vha-7 (V-type proton ATPase 116 kDa subunit a 4) in Caenorhabditis elegans

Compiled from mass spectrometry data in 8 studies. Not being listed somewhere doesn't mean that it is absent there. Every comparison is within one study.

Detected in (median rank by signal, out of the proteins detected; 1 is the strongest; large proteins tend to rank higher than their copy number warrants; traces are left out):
whole organism  rank 1900 of 4500 (3 studies, 1500 to 2900)
whole animal  rank 2400 of 6000 (1 study)
gravid adult  rank 2200 of 3400 (1 study)
young adult  rank 3200 of 5400 (1 study)
whole body  rank 3700 of 5700 (2 studies, 3400 to 4000)

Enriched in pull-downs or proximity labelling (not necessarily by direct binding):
UV-crosslinked vs non-crosslinked oligo(dT) capture, wild type [oligo(dT) pull-downs from young adult wild-type Caenorhabditis elegans worms]: 5.9x (n=2)